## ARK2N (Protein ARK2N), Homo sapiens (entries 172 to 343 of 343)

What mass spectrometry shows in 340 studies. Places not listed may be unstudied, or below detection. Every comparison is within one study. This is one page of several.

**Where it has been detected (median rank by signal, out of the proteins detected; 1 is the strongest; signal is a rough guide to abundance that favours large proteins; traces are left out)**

- kidney endothelial cells: no. 5100 of 8500 (1 study)
- trophectoderm-like cells: no. 5200 of 8600 (1 study)
- leukemic stem/progenitor cells: no. 5000 of 7800 (1 study)
- Ewing sarcoma cells: no. 4800 of 7300 (1 study)
- lung endothelial cells: no. 5200 of 8500 (1 study)
- TT cells: no. 5100 of 8100 (1 study)
- cultured cancer cells: no. 5200 of 8300 (1 study)
- AML cells: no. 4600 of 6600 (1 study)
- blood outgrowth endothelial cells: no. 5200 of 8300 (1 study)
- PC-3 cells: no. 5000 of 7600 (3 studies, 4800 to 5200)
- H441 cells: no. 5100 of 7700 (2 studies, 4900 to 5300)
- LP-1 cells: no. 5200 of 8100 (1 study)
- placenta barrier model: no. 4900 of 7200 (1 study)
- COR-L24 cells: no. 5400 of 8500 (1 study)
- HUVEC: no. 5600 of 8900 (2 studies, 5000 to 6100)
- aortic endothelial cells: no. 5500 of 8600 (1 study)
- LS1034 cells: no. 5300 of 7900 (1 study)
- endothelial colony forming cells: no. 5500 of 8300 (1 study)
- MEG-01 cells: no. 5200 of 7400 (1 study)
- mobilized peripheral blood CD34+ cells: no. 5500 of 8300 (1 study)
- HEK293 Flp-In cells: no. 5600 of 8400 (1 study)
- LS180 cells: no. 6400 of 11000 (1 study)
- RC-K8 cells: no. 5400 of 7800 (1 study)
- embryoid bodies: no. 6000 of 9500 (1 study)
- lentoid bodies: no. 5800 of 8700 (1 study)
- PSN1 cells: no. 5800 of 8900 (1 study)
- head and neck squamous cell carcinoma tumor: no. 6000 of 9200 (1 study)
- SEM cells: no. 5600 of 8100 (1 study)
- 1321N1 cells: no. 6600 of 11000 (1 study)

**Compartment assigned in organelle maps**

- cytosol (UniProt gives nucleus): U2OS cells, Flp-In 293 cells, HEK293 cells, SGBS preadipocytes, CFBE41o- cells, A549 cells

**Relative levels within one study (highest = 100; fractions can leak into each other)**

- HCC38 cells 100, HCC1143 cells 82, SUM149PT cells 78, BT-20 cells 68, down to MDA-MB-157 cells 43
- LC4-1 cells 100, MHH-CALL-2 cells 88, NALM-16 cells 68, DND-41 cells 65, down to MOLT-14 cells 24
- SK-N-AS cells 100, Jurkat cells 72, HEK293T cells 62, CAL-33 cells 37
- SNU-182 cells 100, PH5CH hepatocytes 88, HLE cells 78, HLF cells 72, down to SNU-387 cells 21
- BLM cells 100, SK-MEL-2 cells 95, SK-MEL-147 cells 92, NCI-H2030 cells 66, down to MCF7 cells 33
- SNU-182 cells 100, PH5CH cells 87, HLE cells 78, HLF cells 72, down to SNU-387 cells 21

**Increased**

- 22Rv1 prostate cancer cells vs benign RWPE-1 cells, both in MEM [human 22Rv1 prostate cancer cells vs human RWPE-1 benign prostate epithelial cells]: 3× (n=3)
- SARS-CoV-2 infection vs mock, both vehicle-treated [primary normal human bronchial epithelial cells (NHBE) grown in culture]: 2.1× (n=6)
- ancestral SARS-CoV-2 (7 days) vs not infected [human Calu-3 lung adenocarcinoma cells]: 1.3× (n=3)
- alpha variant SARS-CoV-2 (7 days) vs not infected [human Calu-3 lung adenocarcinoma cells]: 1.5× (n=3)
- BRG1 knockout after 8 months vs early time point [human HCT116 colorectal cancer cells]: 2× (n=2)
- hypoxia (1% O2, 1 week) vs normoxia (21% O2) [human HEK293 wild-type cells]: 2.6× (n=3)
- day 1 vs day 0 of neuronal differentiation [H9 human embryonic stem cells differentiating into induced neurons by NGN2 induction]: 1.5× (n=2)
- day 2 vs day 0 of neuronal differentiation [H9 human embryonic stem cells differentiating into induced neurons by NGN2 induction]: 1.5× (n=2)
- day 4 vs day 0 of neuronal differentiation [H9 human embryonic stem cells differentiating into induced neurons by NGN2 induction]: 1.6× (n=2)
- day 6 vs day 0 of neuronal differentiation [H9 human embryonic stem cells differentiating into induced neurons by NGN2 induction]: 1.6× (n=2)
- iPSC 201B7 vs parental dermal fibroblasts [human induced pluripotent stem cells 201B7 vs human dermal fibroblasts HDF1388 in culture]: 1.7× (n=3)
- CTL019 CAR-T cells (3 days) vs no CAR-T cells, non-targeting control [human JeKo-1 mantle cell lymphoma cells with CRISPR activation]: 1.5× (n=3)
- differentiation day 1 (24 h) vs proliferating myoblasts (day -1) [immortalized human KM155C25 skeletal muscle satellite cells]: 1.5× (n=3)
- differentiation day 3 (72 h) vs proliferating myoblasts (day -1) [immortalized human KM155C25 skeletal muscle satellite cells]: 1.3× (n=3)
- differentiation day 4 (96 h) vs proliferating myoblasts (day -1) [immortalized human KM155C25 skeletal muscle satellite cells]: 1.3× (n=3)
- LNCaP prostate cancer cells vs benign RWPE-1 cells, both in MEM [human LNCaP prostate cancer cells vs human RWPE-1 benign prostate epithelial cells]: 1.9× (n=3)
- large cell neuroendocrine carcinoma vs adenocarcinoma [early-stage non-small cell lung cancer tumours]: 1.5× (n=10)
- 48 h after enzymatic dissociation vs undissociated monolayer [human induced pluripotent stem cell-derived retinal pigment epithelium monolayers]: 1.7× (n=3)
- 500 nM decitabine vs untreated [human SKOV3-IP1 ovarian cancer cells]: 2.1× (n=3)
- MZ1-resistant vs parental [human SUM159 breast cancer cells]: 2.6× (n=4)
- prostratin vs untreated [human U1 promonocytic cells latently infected with HIV-1]: 1.4× (n=3)
- DON plus prostratin vs untreated [human U1 promonocytic cells latently infected with HIV-1]: 1.5× (n=3)
- 1 mM glyoxal (48 h) vs untreated [primary human umbilical vein endothelial cells (HUVEC)]: 1.6× (n=4)

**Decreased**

- EBV infection (14 days) vs uninfected [primary B cells isolated from human peripheral blood and cultured]: 1.7× (n=3)
- EBV infection (28 days) vs uninfected [primary B cells isolated from human peripheral blood and cultured]: 2× (n=3)
- doxycycline-induced EWSR1-FLI1 knockdown vs untreated [human CHLA-10 Ewing sarcoma cells with doxycycline-inducible EWSR1-FLI1 shRNA]: 1.8× (n=3)
- p53 and p62 double knockdown vs control shRNA [cultured human cancer cells carrying mutant p53 R273H]: 2× (n=2)
- 14 days of differentiation (PBS) vs undifferentiated [human neural stem cells differentiated in culture for 14 days vs human neural stem cells in culture]: 2.7× (n=3)
- doxycycline-induced EWSR1-FLI1 knockdown vs untreated [human EW-22 Ewing sarcoma cells with doxycycline-inducible EWSR1-FLI1 shRNA]: 2.1× (n=3)
- doxycycline-induced EWSR1-ERG knockdown vs untreated [human EW-3 Ewing sarcoma cells with doxycycline-inducible EWSR1-ERG shRNA]: 3.1× (n=3)
- doxycycline-induced EWSR1-FLI1 knockdown vs untreated [human EW-7 Ewing sarcoma cells with doxycycline-inducible EWSR1-FLI1 shRNA]: 1.9× (n=3)
- Sendai virus (6 h) vs uninfected [human fibroblast cells]: 1.3× (n=2)
- gefitinib-resistant HCC827/GR vs parental HCC827 [human HCC827 lung adenocarcinoma cells]: 2.9× (n=3)
- venetoclax-azacitidine resistant subline vs parental [human HL-60 acute myeloid leukemia cells]: 1.7× (n=4)
- narciclasine (24 h) vs DMSO [human HMC3 microglial cells]: 2× (n=3)
- Torin2 (24 h) vs DMSO [human HMC3 microglial cells]: 3.4× (n=3)
- induced hepatocytes vs iPSCs, both control [induced hepatocytes differentiated from human iPSCs in culture vs human induced pluripotent stem cells]: 1.5× (n=5)
- day 7 of neuronal induction vs undifferentiated iPSCs [human iPSC-derived cells carrying doxycycline-inducible NGN2, cultured feeder-free]: 2.3× (n=3)
- day 14 of neuronal induction vs undifferentiated iPSCs [human iPSC-derived cells carrying doxycycline-inducible NGN2, cultured feeder-free]: 2.8× (n=3)
- day 7 of neuronal differentiation vs undifferentiated iPSCs [human KOLF2.1J iPSCs differentiated into neurons in culture]: 2.7× (n=5)
- day 10 of neuronal differentiation vs undifferentiated iPSCs [human KOLF2.1J iPSCs differentiated into neurons in culture]: 2.8× (n=5)
- day 14 of neuronal differentiation vs undifferentiated iPSCs [human KOLF2.1J iPSCs differentiated into neurons in culture]: 3.9× (n=5)
- day 21 of neuronal differentiation vs undifferentiated iPSCs [human KOLF2.1J iPSCs differentiated into neurons in culture]: 3.8× (n=5)
- day 28 of neuronal differentiation vs undifferentiated iPSCs [human KOLF2.1J iPSCs differentiated into neurons in culture]: 5.3× (n=5)
- day 5 vs day 0 of doxycycline-induced NGN3 differentiation [human NGN3-inducible iPSC-derived neurons (NGN3m line) differentiated in culture]: 2.2× (n=3)
- day 5 vs day 3 of doxycycline-induced NGN3 differentiation [human NGN3-inducible iPSC-derived neurons (NGN3m line) differentiated in culture]: 2.8× (n=3)
- day 7 of differentiation vs day 0 iPSCs [human Ff-I01 iPSCs differentiated into hepatocyte-like cells in 2D culture]: 2× (n=3)
- day 9 of differentiation vs day 0 iPSCs [human Ff-I01 iPSCs differentiated into hepatocyte-like cells in 2D culture]: 2.5× (n=3)
- day 11 of differentiation vs day 0 iPSCs [human Ff-I01 iPSCs differentiated into hepatocyte-like cells in 2D culture]: 2.4× (n=3)
- day 13 of differentiation vs day 0 iPSCs [human Ff-I01 iPSCs differentiated into hepatocyte-like cells in 2D culture]: 3.2× (n=3); this study has 2 more such comparisons
- long-term estrogen-deprived (LTED) vs parental, both serum-starved and unstimulated [human MCF7 breast cancer cells]: 1.9× (n=3)
- long-term estrogen-deprived (LTED) cells in their own estrogen-free medium vs parental cells in normal medium [human MCF7 breast cancer cells]: 1.8× (n=3)
- long-term estrogen deprivation vs parental regular medium [human MCF7 breast cancer cells]: 1.9× (n=3)
- doxycycline-induced EWSR1-FLI1 knockdown vs untreated [human MHH-ES-1 Ewing sarcoma cells with doxycycline-inducible EWSR1-FLI1 shRNA]: 3× (n=3)
- dexamethasone plus spironolactone 10 µM vs solvent control [human MM1.S multiple myeloma cells]: 1.7× (n=4)
- ALKAL2 with lorlatinib vs ALKAL2 alone, 24 h [human NB1 neuroblastoma cells]: 1.3× (n=2)
- doxycycline-induced EWSR1-FLI1 knockdown vs untreated [human POE Ewing sarcoma cells with doxycycline-inducible EWSR1-FLI1 shRNA]: 2.8× (n=3)
- FT671 vs DMSO, undifferentiated [human SH-SY5Y neuroblastoma cells]: 1.6× (n=3)
- retinoic acid then retinoic acid plus TPA in 10% FBS for 6 days vs undifferentiated [human SH-SY5Y neuroblastoma cells]: 1.9× (n=3)
- SW620 vs SW480 cells [human SW620 colorectal adenocarcinoma cells vs human SW480 colorectal adenocarcinoma cells]: 1.3× (n=3)

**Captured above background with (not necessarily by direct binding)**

- V5-CT45 pull-down vs V5 alone [anti-V5 pull-downs from human COV318 ovarian cancer cells]: quantified only in COV318 V5-CT45 (n=3)
- His-VAPA pull-down vs His-GFP alone [His-tag pull-downs from cultured human cells]: 27× (n=4)
- BirA*-GR pull-down vs BirA* alone, both with dexamethasone [BioID streptavidin pull-downs of BirA*-GR from human Flp-In T-REx 293 cells vs streptavidin pull-downs of BirA* control from human Flp-In T-REx 293 cells]: 6.1× (n=2)
- BirA*-FTO pull-down vs NLS-BirA* [streptavidin BioID pull-downs from human HEK293 T-REx Flp-In cells]: 2.9× (n=4)
- BirA*-METTL16 (N-terminal) pull-down vs NLS-BirA* [streptavidin BioID pull-downs from human HEK293 T-REx Flp-In cells]: 8.7× (n=3)
- BirA*-CAPAM pull-down vs BirA* alone [streptavidin BioID pull-downs from human HEK293 T-REx Flp-In cells]: quantified only in CAPAM bait (n=3)
- METTL3-BirA* (C-terminal) pull-down vs NLS-BirA* [streptavidin BioID pull-downs from human HEK293 T-REx Flp-In cells]: 3.9× (n=4)
- H1.2 pull-down vs empty beads [Strep-Tactin pull-downs from human HEK293T cell lysate]: quantified only in H1.2 (n=3)
- H1.2 pull-down vs beads only [Strep-tag pull-downs from human HEK293T cell lysate with recombinant H1.2 bait vs Strep-tag pull-downs from human HEK293T cell lysate with no bait protein]: 30× (n=3)
- C/EBPα p42-BirA vs BirA alone [neutravidin pull-downs of biotinylated proteins from human NB4 cells expressing BirA ligase]: 3.3× (n=8)
- C/EBPα p30-BirA vs BirA alone [neutravidin pull-downs of biotinylated proteins from human NB4 cells expressing BirA ligase]: 4× (n=4)
- V5-CT45 pull-down vs V5 alone [anti-V5 pull-downs from human OVCAR5 ovarian cancer cells]: quantified only in OVCAR5 V5-CT45 (n=3)
- TurboID-TRIM52 pull-down vs TurboID-EGFP pull-down, both with epoxomicin [streptavidin pull-downs of biotinylated proteins from human RKO cells expressing TurboID-TRIM52 vs streptavidin pull-downs of biotinylated proteins from human RKO cells expressing TurboID-EGFP]: 3.3× (n=3)

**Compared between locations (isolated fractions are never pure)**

- nucleus vs cytosol, resting cells [Homo sapiens CD4+ T cells]: 3.5× lower (n=3)
- membrane/organelle fraction vs cytosol, resting cells [Homo sapiens CD4+ T cells]: 1.8× lower (n=3)
- RKO cells vs iPSCs [Homo sapiens]: 2.7× higher (n=3)

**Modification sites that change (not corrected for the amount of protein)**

- S143 phosphorylation (Q96B23): 30 min anti-IgM stimulation vs unstimulated, both with DMSO solvent [human BL-2 Burkitt lymphoma cells]: 2.4× higher (n=2)
- S143 phosphorylation (Q96B23): vvDD-IL2 vaccinia virus infection vs mock [human PANC-1 pancreatic carcinoma cells]: 1.4× higher (n=4)
- S143 phosphorylation (Q96B23): 2 µM rosiglitazone vs solvent control [differentiated human SGBS adipocytes at day 12]: 2× higher (n=4)
- S145 phosphorylation (Q96B23): CRP-XL (10 µg/ml, 5 min) vs resting [washed blood platelets from healthy adult volunteers]: 1.9× higher (n=5)
- S145 phosphorylation (Q96B23): MRTX1257 (24 h) vs DMSO [human NCI-H358 lung cancer cells]: 1.6× lower (n=4)
- S145 phosphorylation (Q96B23): cardiac progenitor cell EVs (30 min) vs PBS [human HMEC-1 microvascular endothelial cells]: 1.5× higher (n=3)
- S145 phosphorylation (Q96B23): calcium ionophore-derived EVs (30 min) vs PBS [human HMEC-1 microvascular endothelial cells]: 1.6× higher (n=3)
- S145 phosphorylation (Q96B23): 2 µM rosiglitazone vs solvent control [differentiated human SGBS adipocytes at day 12]: 1.8× higher (n=4)
- S145 phosphorylation (Q96B23): 8 days vs 0 min of differentiation [human pluripotent stem cells differentiating into cerebral organoids]: 1.4× higher (n=4)
- S145 phosphorylation (Q96B23): MRTX1257 (24 h) vs DMSO [human SW837 colorectal cancer cells]: 1.4× lower (n=4)
- S147 phosphorylation (Q96B23): okadaic acid vs untreated [human retinal pigment epithelial cells]: 1.6× lower (n=3)
- S327 and/or S328 phosphorylation (Q96B23): cisplatin for 24 h vs untreated, V5 control cells [human OVCAR5 ovarian cancer cells]: quantified only in V5 cisplatin 24h (n=4)
- S327 and/or S328 phosphorylation (Q96B23): cisplatin for 24 h vs untreated, V5-CT45 cells [human OVCAR5 ovarian cancer cells]: quantified only in CT45 cisplatin 24h (n=4)
- S361 phosphorylation (Q96B23): DYRK1A(WT)-SFB overexpression vs parental [human RPE-1 retinal pigment epithelial cells]: 1.7× lower (n=4)
- S361 phosphorylation (Q96B23): kinase-dead DYRK1A(K188R)-SFB vs wild-type DYRK1A-SFB overexpression [human RPE-1 retinal pigment epithelial cells]: 1.4× higher (n=4)
- S66 phosphorylation (Q96B23): CT45 siRNA vs control siRNA, untreated [human 59M ovarian cancer cells]: 2.8× higher (n=4)
- S66 phosphorylation (Q96B23): HBSS starvation (1 h) vs fed DMEM [human A549 cells]: 2.3× higher (n=6)
- S66 phosphorylation (Q96B23): SARS-CoV-2 infection (24 h) vs mock [human A549-ACE2 cells]: 3.9× higher (n=3)
- S66 phosphorylation (Q96B23): 30 min anti-IgM stimulation vs unstimulated, both with DMSO solvent [human BL-2 Burkitt lymphoma cells]: 2.5× higher (n=2)
- S66 phosphorylation (Q96B23): 10% serum (10 min) vs untreated [human BT-474 cells]: 1.7× higher (n=4)
- S66 phosphorylation (Q96B23): 10% serum (10 min) vs untreated [human DLD-1 cells]: 1.5× higher (n=4)
- S66 phosphorylation (Q96B23): 10% serum (10 min) vs untreated [human HaCaT cells]: 1.6× higher (n=4)
- S66 phosphorylation (Q96B23): Salmonella infection (30 min) vs uninfected [human HCT116 cells]: 1.9× higher (n=3)
- S66 phosphorylation (Q96B23): Salmonella infection (2 h) vs uninfected [human HCT116 cells]: 1.7× higher (n=3)
- S66 phosphorylation (Q96B23): activation for 15 min vs unstimulated [human Jurkat T cells]: 1.9× higher (n=3)
- S66 phosphorylation (Q96B23): FGF4 (1 h) vs untreated [human MCF-7 breast cancer cells]: 3.7× higher (n=3)
- S66 phosphorylation (Q96B23): okadaic acid vs untreated [human retinal pigment epithelial cells]: 1.5× higher (n=3)
- S66 phosphorylation (Q96B23): DYRK1B-SFB overexpression (doxycycline, 36 h) vs DYRK1B control line [human RPE1 epithelial cells]: 1.4× lower (n=2)
- S66 phosphorylation (Q96B23): 2 µM rosiglitazone vs solvent control [differentiated human SGBS adipocytes at day 12]: 1.8× higher (n=4)
- S66 phosphorylation (Q96B23): differentiated adipocytes (solvent) vs preadipocytes [differentiated human SGBS adipocytes at day 12 vs human SGBS preadipocytes]: 2.6× lower (n=4)
- S66 phosphorylation (Q96B23): SCF (8 min) vs untreated [human skin-derived mast cells cultured from skin]: 4.6× higher (n=3)
- S66 phosphorylation (Q96B23): SCF (30 min) vs untreated [human skin-derived mast cells cultured from skin]: 3.1× higher (n=3)
- S66 phosphorylation (Q96B23): SCF (8 min) vs untreated [human skin-derived mast cells cultured from foreskin tissue]: 4.6× higher (n=3)
- S66 phosphorylation (Q96B23): SCF (30 min) vs untreated [human skin-derived mast cells cultured from foreskin tissue]: 3.1× higher (n=3)
- S66 phosphorylation (Q96B23): 4 days vs 0 min of differentiation [human pluripotent stem cells differentiating into cerebral organoids]: 1.4× higher (n=4)
- S66 phosphorylation (Q96B23): LB-100 (4 µM, 12 h) vs untreated [human SW-480 colorectal adenocarcinoma cells]: 1.7× higher (n=4)
- S66 phosphorylation (Q96B23): lipid-tethered Siglec-9 glycopolypeptide vs vehicle, both with LPS for 5 min [CMAS knockout THP-1 macrophages stimulated with LPS]: 1.5× higher (n=3)
- S67 phosphorylation (Q96B23): 30 min anti-IgM stimulation vs unstimulated, both with DMSO solvent [human BL-2 Burkitt lymphoma cells]: 1.9× higher (n=2)
- S67 phosphorylation (Q96B23): Salmonella infection (30 min) vs uninfected [human HCT116 cells]: 1.5× higher (n=3)
- S67 phosphorylation (Q96B23): activation for 15 min vs unstimulated [human Jurkat T cells]: 2× higher (n=3)
- S67 phosphorylation (Q96B23): activation for 6 h vs unstimulated [human Jurkat T cells]: 2.2× higher (n=3)
- S67 phosphorylation (Q96B23): MRTX1257 (24 h) vs DMSO [human MIA PaCa-2 pancreatic cancer cells]: 2.1× higher (n=4)
- S67 phosphorylation (Q96B23): 10% serum (10 min) vs untreated [human ML-1 cells]: 7.6× lower (n=4)
- S67 phosphorylation (Q96B23): DYRK1B-SFB overexpression (doxycycline, 36 h) vs DYRK1B control line [human RPE1 epithelial cells]: 1.3× higher (n=2)
- S69 phosphorylation (Q96B23): CT45 siRNA vs control siRNA, carboplatin [human 59M ovarian cancer cells]: 2.3× higher (n=4)
- S69 phosphorylation (Q96B23): 30 min anti-IgM stimulation vs unstimulated, both with DMSO solvent [human BL-2 Burkitt lymphoma cells]: 1.3× higher (n=2)
- S69 phosphorylation (Q96B23): 10% serum (10 min) vs untreated [human BT-474 cells]: 1.6× higher (n=4)
- S69 phosphorylation (Q96B23): Salmonella infection (30 min) vs uninfected [human HCT116 cells]: 1.7× higher (n=3)
- S69 phosphorylation (Q96B23): Salmonella infection (2 h) vs uninfected [human HCT116 cells]: 1.7× higher (n=3)
- S69 phosphorylation (Q96B23): calcium ionophore-derived EVs (30 min) vs PBS [human HMEC-1 microvascular endothelial cells]: 1.5× higher (n=3)
- S69 phosphorylation (Q96B23): activation for 6 h vs unstimulated [human Jurkat T cells]: 1.5× lower (n=3)
- S69 phosphorylation (Q96B23): FGF4 (1 h) vs untreated [human MCF-7 breast cancer cells]: 2.2× higher (n=3)
- S69 phosphorylation (Q96B23): 2 µM rosiglitazone vs solvent control [differentiated human SGBS adipocytes at day 12]: 1.6× higher (n=4)
- S69 phosphorylation (Q96B23): differentiated adipocytes (solvent) vs preadipocytes [differentiated human SGBS adipocytes at day 12 vs human SGBS preadipocytes]: 3.6× lower (n=4)
- S69 phosphorylation (Q96B23): additional 10% serum (10 min) vs untreated [human SU-DHL-4 cells]: 2.6× higher (n=4)
- S69 phosphorylation (Q96B23): LB-100 (4 µM, 12 h) vs untreated [human SW-480 colorectal adenocarcinoma cells]: 1.7× higher (n=4)
- S76 phosphorylation (Q96B23): 30 min anti-IgM stimulation vs unstimulated, both with DMSO solvent [human BL-2 Burkitt lymphoma cells]: 1.4× higher (n=2)
- S76 phosphorylation (Q96B23): 10% serum (10 min) vs untreated [human HaCaT cells]: 13× lower (n=4)
- T149 phosphorylation (Q96B23): vvDD-IL2 vaccinia virus infection vs mock [human PANC-1 pancreatic carcinoma cells]: 1.9× higher (n=4)
- T149 phosphorylation (Q96B23): okadaic acid vs untreated [human retinal pigment epithelial cells]: 2.6× lower (n=3)